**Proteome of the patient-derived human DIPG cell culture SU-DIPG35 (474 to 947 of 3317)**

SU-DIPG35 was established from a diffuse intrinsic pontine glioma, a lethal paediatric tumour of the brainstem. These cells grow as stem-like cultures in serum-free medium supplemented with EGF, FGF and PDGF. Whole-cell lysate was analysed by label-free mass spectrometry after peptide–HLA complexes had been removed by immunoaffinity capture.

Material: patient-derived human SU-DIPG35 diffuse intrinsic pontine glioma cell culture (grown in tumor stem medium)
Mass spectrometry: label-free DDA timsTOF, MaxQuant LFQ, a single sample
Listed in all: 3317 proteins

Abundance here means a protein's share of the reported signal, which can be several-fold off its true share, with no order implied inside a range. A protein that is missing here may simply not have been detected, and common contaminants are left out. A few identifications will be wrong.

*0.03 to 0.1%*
gene	description
AAAS	Aladin
ABCD3	ATP-binding cassette sub-family D member 3
ACLY	ATP-citrate synthase
ACOT7	Cytosolic acyl coenzyme A thioester hydrolase
ACTR1A	Alpha-centractin
ACTR2	Actin-related protein 2
AIFM1	Apoptosis-inducing factor 1, mitochondrial
AIMP2	Aminoacyl tRNA synthase complex-interacting multifunctional protein 2
AK2	Adenylate kinase 2, mitochondrial
ALDH7A1	Alpha-aminoadipic semialdehyde dehydrogenase
ANP32B	Acidic leucine-rich nuclear phosphoprotein 32 family member B
AP2M1	AP-2 complex subunit mu
APEX1	DNA repair nuclease/redox regulator APEX1
APMAP	Adipocyte plasma membrane-associated protein
APRT	Adenine phosphoribosyltransferase
ARL6IP5	PRA1 family protein 3
ARL8A	ADP-ribosylation factor-like protein 8A
ATAD3A	ATPase family AAA domain-containing protein 3A
ATP1A1	Sodium/potassium-transporting ATPase subunit alpha-1
ATP2A2	Sarcoplasmic/endoplasmic reticulum calcium ATPase 2
ATP5PB	ATP synthase peripheral stalk subunit b, mitochondrial
BCAN	Brevican core protein
C1QBP	Complement component 1 Q subcomponent-binding protein, mitochondrial
CAD	Multifunctional protein CAD
CAND1	Cullin-associated NEDD8-dissociated protein 1
CAPZB	F-actin-capping protein subunit beta
CARS1	Cysteine--tRNA ligase, cytoplasmic
CCDC47	PAT complex subunit CCDC47
CD63	CD63 antigen
CERS2	Ceramide synthase 2
CHD4	Chromodomain-helicase-DNA-binding protein 4
CLIC1	Chloride intracellular channel protein 1
CLPTM1	Putative lipid scramblase CLPTM1
COPA	Coatomer subunit alpha
COX5B	Cytochrome c oxidase subunit 5B, mitochondrial
CRMP1	Dihydropyrimidinase-related protein 1
CSNK1A1	Casein kinase I isoform alpha
CSNK2A1/CSNK2A3	Casein kinase II subunit alpha
CTNNA1	Catenin alpha-1
DBN1	Drebrin
DCLK1	Serine/threonine-protein kinase DCLK1
DDX21	Nucleolar RNA helicase 2
DDX46	Probable ATP-dependent RNA helicase DDX46
DEK	Protein DEK
DHCR7	7-dehydrocholesterol reductase
DLAT	Dihydrolipoyllysine-residue acetyltransferase component of pyruvate dehydrogenase complex, mitochondrial
DPM1	Dolichol-phosphate mannosyltransferase subunit 1
DYNLL1	Dynein light chain 1, cytoplasmic
ECH1	Delta(3,5)-Delta(2,4)-dienoyl-CoA isomerase, mitochondrial
EEF1A2	Elongation factor 1-alpha 2
EIF4A3	Eukaryotic initiation factor 4A-III
EIF4E	Eukaryotic translation initiation factor 4E
EIF4G1	Eukaryotic translation initiation factor 4 gamma 1
ELAVL2	ELAV-like protein 2
ESD	S-formylglutathione hydrolase
ETF1	Eukaryotic peptide chain release factor subunit 1
FAU	Ubiquitin-like FUBI-ribosomal protein eS30 fusion protein
FH	Fumarate hydratase, mitochondrial
FIS1	Mitochondrial fission 1 protein
FKBP4	Peptidyl-prolyl cis-trans isomerase FKBP4
FSCN1	Fascin
FUBP3	Far upstream element-binding protein 3
G3BP1	Ras GTPase-activating protein-binding protein 1
GBA1	Lysosomal acid glucosylceramidase
GET3	ATPase GET3
GGH	Gamma-glutamyl hydrolase
GNAO1	Guanine nucleotide-binding protein G(o) subunit alpha
GNB2	Guanine nucleotide-binding protein G(I)/G(S)/G(T) subunit beta-2
GNS	N-acetylglucosamine-6-sulfatase
GPC1	Glypican-1
H1-2	Histone H1.2
HDAC2	Histone deacetylase 2
HEXA	Beta-hexosaminidase subunit alpha
HEXB	Beta-hexosaminidase subunit beta
HINT1	Adenosine 5'-monophosphoramidase HINT1
HMGA1	High mobility group protein HMG-I/HMG-Y
HSPA1B/HSPA1A	Heat shock 70 kDa protein 1B
IGF2BP3	Insulin-like growth factor 2 mRNA-binding protein 3
IMMT	MICOS complex subunit MIC60
IMPDH2	Inosine-5'-monophosphate dehydrogenase 2
IPO7	Importin-7
JPT1	Jupiter microtubule associated homolog 1
LAP3	Cytosol aminopeptidase
LBR	Delta(14)-sterol reductase LBR
LNPK	Endoplasmic reticulum junction formation protein lunapark
LONP1	Lon protease homolog, mitochondrial
LSM4	U6 snRNA-associated Sm-like protein LSm4
MAPRE1	Microtubule-associated protein RP/EB family member 1
MCM7	DNA replication licensing factor MCM7
MDH1	Malate dehydrogenase, cytoplasmic
MGST1	Microsomal glutathione S-transferase 1
MSI2	RNA-binding protein Musashi homolog 2
MTA2	Metastasis-associated protein MTA2
MTCH2	Mitochondrial carrier homolog 2
NDUFA10	NADH dehydrogenase [ubiquinone] 1 alpha subcomplex subunit 10, mitochondrial
NDUFS2	NADH dehydrogenase [ubiquinone] iron-sulfur protein 2, mitochondrial
NDUFS3	NADH dehydrogenase [ubiquinone] iron-sulfur protein 3, mitochondrial
NOP56	Nucleolar protein 56
NPC2	NPC intracellular cholesterol transporter 2
NUDC	Nuclear migration protein nudC
OCIAD2	OCIA domain-containing protein 2
OLA1	Obg-like ATPase 1
OTUB1	Ubiquitin thioesterase OTUB1
OXCT1	Succinyl-CoA:3-ketoacid coenzyme A transferase 1, mitochondrial
PA2G4	Proliferation-associated protein 2G4
PAFAH1B2	Platelet-activating factor acetylhydrolase IB subunit alpha2
PDCD6	Programmed cell death protein 6
PDHA1	Pyruvate dehydrogenase E1 component subunit alpha, somatic form, mitochondrial
PEBP1	Phosphatidylethanolamine-binding protein 1
PFDN2	Prefoldin subunit 2
PGD	6-phosphogluconate dehydrogenase, decarboxylating
PLIN3	Perilipin-3
POLDIP3	Polymerase delta-interacting protein 3
POSTN	Periostin
PPA2	Inorganic pyrophosphatase 2, mitochondrial
PPP2CA	Serine/threonine-protein phosphatase 2A catalytic subunit alpha isoform
PRDX3	Thioredoxin-dependent peroxide reductase, mitochondrial
PSMC3	26S proteasome regulatory subunit 6A
PSMC6	26S proteasome regulatory subunit 10B
PSMD1	26S proteasome non-ATPase regulatory subunit 1
PSMD2	26S proteasome non-ATPase regulatory subunit 2
PSME1	Proteasome activator complex subunit 1
QPRT	Nicotinate-nucleotide pyrophosphorylase [carboxylating]
RAB14	Ras-related protein Rab-14
RAB1B	Ras-related protein Rab-1B
RAB2A	Ras-related protein Rab-2A
RAD23B	UV excision repair protein RAD23 homolog B
RAP1B/RAP1BL	Ras-related protein Rap-1b
RBM3	RNA-binding protein 3
RHOT2	Mitochondrial Rho GTPase 2
RTCB	RNA-splicing ligase RtcB homolog
SARNP	SAP domain-containing ribonucleoprotein
SCARB2	Lysosome membrane protein 2
SCO1	Protein SCO1 homolog, mitochondrial
SDHA	Succinate dehydrogenase [ubiquinone] flavoprotein subunit, mitochondrial
SERBP1	SERPINE1 mRNA-binding protein 1
SF3B1	Splicing factor 3B subunit 1
SF3B3	Splicing factor 3B subunit 3
SFXN1	Sideroflexin-1
SLC25A11	Mitochondrial 2-oxoglutarate/malate carrier protein
SNRNP200	U5 small nuclear ribonucleoprotein 200 kDa helicase
SOD2	Superoxide dismutase [Mn], mitochondrial
SRRM2	Serine/arginine repetitive matrix protein 2
ST13/ST13P4/ST13P5	Hsc70-interacting protein
STOML2	Stomatin-like protein 2, mitochondrial
SUCLG1	Succinate--CoA ligase [ADP/GDP-forming] subunit alpha, mitochondrial
SUCLG2	Succinate--CoA ligase [GDP-forming] subunit beta, mitochondrial
TAPBP	Tapasin
TFRC	Transferrin receptor protein 1
TMEM14C	Transmembrane protein 14C
TMT1B	Thiol S-methyltransferase TMT1B
TMX1	Thioredoxin-related transmembrane protein 1
TNC	Tenascin
TOMM40	Mitochondrial import receptor subunit TOM40 homolog
TPM4	Tropomyosin alpha-4 chain
TUBA4A	Tubulin alpha-4A chain
UBQLN4	Ubiquilin-4
UQCRB	Cytochrome b-c1 complex subunit 7
UQCRQ	Cytochrome b-c1 complex subunit 8
USP7	Ubiquitin carboxyl-terminal hydrolase 7
VTA1	Vacuolar protein sorting-associated protein VTA1 homolog
YBX1	Y-box-binding protein 1

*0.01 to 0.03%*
gene	description
ABCF1	ATP-binding cassette sub-family F member 1
ACAT2	Acetyl-CoA acetyltransferase, cytosolic
ACSL3	Fatty acid CoA ligase Acsl3
ACTN1	Alpha-actinin-1
ADGRG1	Adhesion G-protein coupled receptor G1
AGRN	Agrin
AK3	GTP:AMP phosphotransferase AK3, mitochondrial
AKR7A2	Aflatoxin B1 aldehyde reductase member 2
ALDH2	Aldehyde dehydrogenase, mitochondrial
ALDH5A1	Succinate-semialdehyde dehydrogenase, mitochondrial
ALDH6A1	Methylmalonate-semialdehyde/malonate-semialdehyde dehydrogenase [acylating], mitochondrial
ANP32A	Acidic leucine-rich nuclear phosphoprotein 32 family member A
AP2A1	AP-2 complex subunit alpha-1
AP2B1	AP-2 complex subunit beta
APP	Amyloid-beta precursor protein
ARCN1	Coatomer subunit delta
ARHGDIA	Rho GDP-dissociation inhibitor 1
ARPC1A	Actin-related protein 2/3 complex subunit 1A
ARPC5	Actin-related protein 2/3 complex subunit 5
ASPH	Aspartyl/asparaginyl beta-hydroxylase
ATP13A1	Endoplasmic reticulum transmembrane helix translocase
ATP2B4	Plasma membrane calcium-transporting ATPase 4
ATP5ME	ATP synthase F(0) complex subunit e, mitochondrial
ATP5MJ	ATP synthase F(0) complex subunit j, mitochondrial
ATP6V1A	V-type proton ATPase catalytic subunit A
B2M	Beta-2-microglobulin
B3GAT3	Galactosylgalactosylxylosylprotein 3-beta-glucuronosyltransferase 3
BCLAF1	Bcl-2-associated transcription factor 1
BLVRA	Biliverdin reductase A
BSG	Basigin
BTF3	Transcription factor BTF3
BZW1	eIF5-mimic protein 2
CACYBP	Calcyclin-binding protein
CALU	Calumenin
CAP1	Adenylyl cyclase-associated protein 1
CAPN1	Calpain-1 catalytic subunit
CAPN2	Calpain-2 catalytic subunit
CAPRIN1	Caprin-1
CAT	Catalase
CBX5	Chromobox protein homolog 5
CDC37	Hsp90 co-chaperone Cdc37
CDC42	Cell division control protein 42 homolog
CDC42BPA	Serine/threonine-protein kinase MRCK alpha
CDC5L	Cell division cycle 5-like protein
CELF1	CUGBP Elav-like family member 1
CENPV	Centromere protein V
CHID1	Chitinase domain-containing protein 1
CLPTM1L	Lipid scramblase CLPTM1L
CNDP2	Cytosolic non-specific dipeptidase
COMT	Catechol O-methyltransferase
COPB1	Coatomer subunit beta
COTL1	Coactosin-like protein
COX6C	Cytochrome c oxidase subunit 6C
CRAT	Carnitine O-acetyltransferase
CRKL	Crk-like protein
CRYAB	Alpha-crystallin B chain
CSNK2B	Casein kinase II subunit beta
CSTB	Cystatin-B
CTNNB1	Catenin beta-1
CTSB	Cathepsin B
CYFIP1	Cytoplasmic FMR1-interacting protein 1
DARS2	Aspartate--tRNA ligase, mitochondrial
DAZAP1	DAZ-associated protein 1
DCLK2	Serine/threonine-protein kinase DCLK2
DDX19A	ATP-dependent RNA helicase DDX19A
DDX39A	ATP-dependent RNA helicase DDX39A
DDX6	Probable ATP-dependent RNA helicase DDX6
DKC1	H/ACA ribonucleoprotein complex subunit DKC1
DNAJA1	DnaJ homolog subfamily A member 1
DYNLRB1/DYNLRB2	Dynein light chain roadblock-type 1
ECHS1	Enoyl-CoA hydratase, mitochondrial
ECI1	Enoyl-CoA delta isomerase 1, mitochondrial
ECI2	Enoyl-CoA delta isomerase 2
EFTUD2	116 kDa U5 small nuclear ribonucleoprotein component
EIF2S1	Eukaryotic translation initiation factor 2 subunit 1
EIF3A	Eukaryotic translation initiation factor 3 subunit A
EIF3D	Eukaryotic translation initiation factor 3 subunit D
EIF3F	Eukaryotic translation initiation factor 3 subunit F
EIF3I	Eukaryotic translation initiation factor 3 subunit I
EIF3M	Eukaryotic translation initiation factor 3 subunit M
EIF4G2	Eukaryotic translation initiation factor 4 gamma 2
EIF4H	Eukaryotic translation initiation factor 4H
EMD	Emerin
EPRS1	Bifunctional glutamate/proline--tRNA ligase
ERBIN	Erbin
ERLIN2	Erlin-2
ESYT1	Extended synaptotagmin-1
FAM162A	Protein FAM162A
FARSB	Phenylalanine--tRNA ligase beta subunit
FDPS	Farnesyl pyrophosphate synthase
FLOT1	Flotillin-1
FTH1	Ferritin heavy chain
FUBP1	Far upstream element-binding protein 1
G6PD	Glucose-6-phosphate 1-dehydrogenase
GAA	Lysosomal alpha-glucosidase
GAR1	H/ACA ribonucleoprotein complex subunit 1
GARS1	Glycine--tRNA ligase
GART	Trifunctional purine biosynthetic protein adenosine-3
GCN1	Stalled ribosome sensor GCN1
GLB1	Beta-galactosidase
GLO1	Lactoylglutathione lyase
GOLT1B	Vesicle transport protein GOT1B
GPAA1	GPI-anchor transamidase component GPAA1
GPS1	COP9 signalosome complex subunit 1
GPX1	Glutathione peroxidase 1
GSPT1	Eukaryotic peptide chain release factor GTP-binding subunit ERF3A
H3C1/H3-4/H3-5	Histone H3.1
HACD3	Very-long-chain (3R)-3-hydroxyacyl-CoA dehydratase 3
HDGFL2	Hepatoma-derived growth factor-related protein 2
HDHD5	Haloacid dehalogenase-like hydrolase domain-containing 5
HDLBP	Vigilin
HIBCH	3-hydroxyisobutyryl-CoA hydrolase, mitochondrial
HK1	Hexokinase-1
HMGB3	High mobility group protein B3
HMGN2	Non-histone chromosomal protein HMG-17
HNRNPH2	Heterogeneous nuclear ribonucleoprotein H2
HNRNPUL1	Heterogeneous nuclear ribonucleoprotein U-like protein 1
HSPA4	Heat shock 70 kDa protein 4
HSPA4L	Heat shock 70 kDa protein 4L
HSPH1	Heat shock protein 105 kDa
HTRA1	Serine protease HTRA1
IARS1	Isoleucine--tRNA ligase, cytoplasmic
IDH1	Isocitrate dehydrogenase [NADP] cytoplasmic
IDH3A	Isocitrate dehydrogenase [NAD] subunit alpha, mitochondrial
IDH3B	Isocitrate dehydrogenase [NAD] subunit beta, mitochondrial
IFI16	Gamma-interferon-inducible protein 16
IGF2BP2	Insulin-like growth factor 2 mRNA-binding protein 2
IPO5	Importin-5
IQGAP1	Ras GTPase-activating-like protein IQGAP1
KTN1	Kinectin
LDAH	Lipid droplet-associated hydrolase
LMNB2	Lamin-B2
LPL	Lipoprotein lipase
LRRC47	Leucine-rich repeat-containing protein 47
LSS	Lanosterol synthase
MAN2B1	Lysosomal alpha-mannosidase
MANF	Mesencephalic astrocyte-derived neurotrophic factor
MAP1A	Microtubule-associated protein 1A
MAP1LC3B/MAP1LC3B2	Microtubule-associated protein 1 light chain 3 beta
MAP2K1	Dual specificity mitogen-activated protein kinase kinase 1
MAPK1	Mitogen-activated protein kinase 1
MCCC2	Methylcrotonoyl-CoA carboxylase beta chain, mitochondrial
MCM4	DNA replication licensing factor MCM4
MCM5	DNA replication licensing factor MCM5
MFGE8	Lactadherin
MMUT	Methylmalonyl-CoA mutase, mitochondrial
MPC2	Mitochondrial pyruvate carrier 2
MPDU1	Mannose-P-dolichol utilization defect 1 protein
MRPL19	Large ribosomal subunit protein bL19m
MRPL41	Large ribosomal subunit protein mL41
MRPL53	Large ribosomal subunit protein mL53
MRPS9	Small ribosomal subunit protein uS9m
MT-ND1	NADH-ubiquinone oxidoreductase chain 1
MTARC2	Mitochondrial amidoxime reducing component 2
MTX2	Metaxin-2
MYG1	MYG1 exonuclease
MYH10	Myosin-10
MYL12A/MYL12B/MYL9	Myosin regulatory light chain 12A
NAGA	Alpha-N-acetylgalactosaminidase
NAP1L4	Nucleosome assembly protein 1-like 4
NARS1	Asparagine--tRNA ligase, cytoplasmic
NASP	Nuclear autoantigenic sperm protein
NAT14	Probable N-acetyltransferase 14
NAXE	NAD(P)H-hydrate epimerase
NCSTN	Nicastrin
NDUFA1	NADH dehydrogenase [ubiquinone] 1 alpha subcomplex subunit 1
NDUFA12	NADH dehydrogenase [ubiquinone] 1 alpha subcomplex subunit 12
NDUFA8	NADH dehydrogenase [ubiquinone] 1 alpha subcomplex subunit 8
NDUFB10	NADH dehydrogenase [ubiquinone] 1 beta subcomplex subunit 10
NDUFB4	NADH dehydrogenase [ubiquinone] 1 beta subcomplex subunit 4
NDUFS1	NADH-ubiquinone oxidoreductase 75 kDa subunit, mitochondrial
NDUFV1	NADH dehydrogenase [ubiquinone] flavoprotein 1, mitochondrial
NDUFV2	NADH dehydrogenase [ubiquinone] flavoprotein 2, mitochondrial
NFIB	Nuclear factor 1 B-type
NOVA2	RNA-binding protein Nova-2
NPEPPS	Puromycin-sensitive aminopeptidase
NSF	Vesicle-fusing ATPase
NT5DC2	5'-nucleotidase domain-containing protein 2
NTPCR	Cancer-related nucleoside-triphosphatase
NUDT5	ADP-sugar pyrophosphatase
NUP210	Nuclear pore membrane glycoprotein 210
NUP93	Nuclear pore complex protein Nup93
NUTF2	Nuclear transport factor 2
OCIAD1	OCIA domain-containing protein 1
PAK2	Serine/threonine-protein kinase PAK 2
PAPSS1	Bifunctional 3'-phosphoadenosine 5'-phosphosulfate synthase 1
PCMT1	Protein-L-isoaspartate(D-aspartate) O-methyltransferase
PCNA	Proliferating cell nuclear antigen
PCYOX1	Prenylcysteine oxidase 1
PDAP1	28 kDa heat- and acid-stable phosphoprotein
PDCD5	Programmed cell death protein 5
PEPD	Xaa-Pro dipeptidase
PFDN6	Prefoldin subunit 6
PFKM	ATP-dependent 6-phosphofructokinase, muscle type
PFKP	ATP-dependent 6-phosphofructokinase, platelet type
PFN2	Profilin-2
PLCG1	1-phosphatidylinositol 4,5-bisphosphate phosphodiesterase gamma-1
PLOD1	Procollagen-lysine,2-oxoglutarate 5-dioxygenase 1
PLOD3	Multifunctional procollagen lysine hydroxylase and glycosyltransferase LH3
PNN	Pinin
POM121C	Nuclear envelope pore membrane protein POM 121C
PPP1CA	Serine/threonine-protein phosphatase PP1-alpha catalytic subunit
PPP1CB	Serine/threonine-protein phosphatase PP1-beta catalytic subunit
PRAF2	PRA1 family protein 2
PRPF4	U4/U6 small nuclear ribonucleoprotein Prp4
PRPF8	Pre-mRNA-processing-splicing factor 8
PSAT1	Phosphoserine aminotransferase
PSMA1	Proteasome subunit alpha type-1
PSMA2	Proteasome subunit alpha type-2
PSMA6	Proteasome subunit alpha type-6
PSMA7	Proteasome subunit alpha type-7
PSMB3	Proteasome subunit beta type-3
PSMB4	Proteasome subunit beta type-4
PSMB7	Proteasome subunit beta type-7
PSMC1	26S proteasome regulatory subunit 4
PSMC2	26S proteasome regulatory subunit 7
PSMC4	26S proteasome regulatory subunit 6B
PSMC5	26S proteasome regulatory subunit 8
PSMD11	26S proteasome non-ATPase regulatory subunit 11
PSMD12	26S proteasome non-ATPase regulatory subunit 12
PSME2	Proteasome activator complex subunit 2
PSME3	Proteasome activator complex subunit 3
PTGES3	Prostaglandin E synthase 3
PTGFRN	Prostaglandin F2 receptor negative regulator
PYCR2	Pyrroline-5-carboxylate reductase 2
PYGB	Glycogen phosphorylase, brain form
QARS1	Glutamine--tRNA ligase
RAB11B/RAB11A	Ras-related protein Rab-11B
RAB5A	Ras-related protein Rab-5A
RALB	Ras-related protein Ral-B
RANBP1	Ran-specific GTPase-activating protein
RARS1	Arginine--tRNA ligase, cytoplasmic
RBM25	RNA-binding protein 25
RBM39	RNA-binding protein 39
RPA3	Replication protein A 14 kDa subunit
RPL31	Large ribosomal subunit protein eL31
RPL34	Large ribosomal subunit protein eL34
RPL37A	Large ribosomal subunit protein eL43
RSL1D1	Ribosomal L1 domain-containing protein 1
RTN3	Reticulon-3
RUVBL2	RuvB-like 2
S100A11	Protein S100-A11
SAMM50	Sorting and assembly machinery component 50 homolog
SCAMP3	Secretory carrier-associated membrane protein 3
SCP2	Sterol carrier protein 2
SCRN1	Secernin-1
SDHB	Succinate dehydrogenase [ubiquinone] iron-sulfur subunit, mitochondrial
SEC11A	Signal peptidase complex catalytic subunit SEC11A
SEC23A	Protein transport protein Sec23A
SEC31A	Protein transport protein Sec31A
SEC61A1	Protein transport protein Sec61 subunit alpha isoform 1
SEC61B	Protein transport protein Sec61 subunit beta
SEL1L	Protein sel-1 homolog 1
SEPTIN11	Septin-11
SEPTIN7	Septin-7
SF3A1	Splicing factor 3A subunit 1
SF3A3	Splicing factor 3A subunit 3
SH3BGRL3	SH3 domain-binding glutamic acid-rich-like protein 3
SLC1A3	Excitatory amino acid transporter 1
SLC25A4	ADP/ATP translocase 1
SLC3A2	Amino acid transporter heavy chain SLC3A2
SLIRP	SRA stem-loop-interacting RNA-binding protein, mitochondrial
SMARCA4	SWI/SNF-related matrix-associated actin-dependent regulator of chromatin subfamily A member 4
SMARCA5	SWI/SNF-related matrix-associated actin-dependent regulator of chromatin subfamily A member 5
SNRPA1	U2 small nuclear ribonucleoprotein A'
SNRPD1	Small nuclear ribonucleoprotein Sm D1
SNRPD2	Small nuclear ribonucleoprotein Sm D2
SNRPF	Small nuclear ribonucleoprotein F
SNU13	NHP2-like protein 1
SPARC	SPARC
SPTAN1	Spectrin alpha chain, non-erythrocytic 1
SRI	Sorcin
SRRT	Serrate RNA effector molecule homolog
SSB	Lupus La protein
SSR1	Translocon-associated protein subunit alpha
SSR4	Translocon-associated protein subunit delta
STT3B	Dolichyl-diphosphooligosaccharide--protein glycosyltransferase subunit STT3B
STX12	Syntaxin-12
SUMF2	Inactive C-alpha-formylglycine-generating enzyme 2
SUPT16H	FACT complex subunit SPT16
SURF4	Surfeit locus protein 4
TBCA	Tubulin-specific chaperone A
TFAM	Transcription factor A, mitochondrial
THRAP3	Thyroid hormone receptor-associated protein 3
THY1	Thy-1 membrane glycoprotein
THYN1	Thymocyte nuclear protein 1
TIMM13	Mitochondrial import inner membrane translocase subunit Tim13
TLN1	Talin-1
TMED7	Transmembrane emp24 domain-containing protein 7
TMEM43	Transmembrane protein 43
TMX4	Thioredoxin-related transmembrane protein 4
TNPO1	Transportin-1
TOMM70	Mitochondrial import receptor subunit TOM70
TPM3	Tropomyosin alpha-3 chain
TPT1	Translationally-controlled tumor protein
TRMT112	Multifunctional methyltransferase subunit TRM112-like protein
TSPO	Translocator protein
TST	Thiosulfate sulfurtransferase
U2AF2	Splicing factor U2AF 65 kDa subunit
UBAP2L	Ubiquitin-associated protein 2-like
UBE2L3	Ubiquitin-conjugating enzyme E2 L3
UBE2N	Ubiquitin-conjugating enzyme E2 N
UFM1	Ubiquitin-fold modifier 1
UQCRFS1	Cytochrome b-c1 complex subunit Rieske, mitochondrial
USP5	Ubiquitin carboxyl-terminal hydrolase 5
VAPA	Vesicle-associated membrane protein-associated protein A
VBP1	Prefoldin subunit 3
VPS13C	Intermembrane lipid transfer protein VPS13C
VPS29	Vacuolar protein sorting-associated protein 29
WDR1	WD repeat-containing protein 1
YARS1	Tyrosine--tRNA ligase, cytoplasmic
YWHAB	14-3-3 protein beta/alpha